**Intracellular metabolic response of human BT-474 cells to 20 µM Fasnall**

BT-474 human breast cancer cells were exposed to 20 µM Fasnall or DMSO vehicle for 24 h before methanol extraction. Fasnall, originally presented as an inhibitor of fatty acid synthase, is reported here to inhibit respiratory Complex I. That inhibition leaves mitochondrial NADH unoxidized and starves the TCA cycle.

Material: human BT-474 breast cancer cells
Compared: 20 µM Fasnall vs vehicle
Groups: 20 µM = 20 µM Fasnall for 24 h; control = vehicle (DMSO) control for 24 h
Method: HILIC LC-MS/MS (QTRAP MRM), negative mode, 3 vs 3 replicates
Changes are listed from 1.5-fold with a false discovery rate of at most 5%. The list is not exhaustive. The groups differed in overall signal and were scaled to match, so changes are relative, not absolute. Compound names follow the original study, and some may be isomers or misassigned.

Of 52 compounds tested, 15 were higher and 10 lower in “20 µM” than in “control”.

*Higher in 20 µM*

| compound | factor | replicates agreeing |
| --- | --- | --- |
| Cystine | 12-fold | 3/3 |
| Lactic acid | 7.6-fold | 3/3 |
| NADH | 4.8-fold | 3/3 |
| Octanoyl-CoA | 3.5-fold | 3/3 |
| Citrulline | 3.4-fold | 3/3 |
| Arginine | 3.3-fold | 3/3 |
| Phenylalanine | 3.3-fold | 3/3 |
| Propionic acid | 2.9-fold | 3/3 |
| Stearic acid | 2.7-fold | 3/3 |
| Palmitic acid | 2.6-fold | 3/3 |
| Palmitoleic acid | 2.2-fold | 3/3 |
| Myristic acid | 2.2-fold | 3/3 |
| Riboflavin | 1.9-fold | 3/3 |
| Lauroyl-CoA | 1.8-fold | 3/3 |
| Coenzyme A | 1.8-fold | 3/3 |

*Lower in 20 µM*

| metabolite | factor | replicates agreeing |
| --- | --- | --- |
| Oxaloacetic acid | 77-fold | 3/3 |
| Succinic acid | 21-fold | 3/3 |
| 2-Oxoglutaric acid | 12-fold | 3/3 |
| Succinyl-CoA | 9.9-fold | 3/3 |
| Malonyl-CoA | 2.7-fold | 3/3 |
| Formic acid | 2.7-fold | 3/3 |
| Palmitoyl-CoA | 2.6-fold | 3/3 |
| Fumaric acid | 2.4-fold | 3/3 |
| Propionyl-CoA | 2.4-fold | 3/3 |
| Malic acid | 2-fold | 3/3 |

Oxaloacetate is depleted roughly 77-fold, and succinate, 2-oxoglutarate and succinyl-CoA also fall steeply. NADH rises almost fivefold and lactate more than sevenfold. Free fatty acids such as palmitic, stearic and myristic acid increase, while malonyl-CoA and palmitoyl-CoA decrease.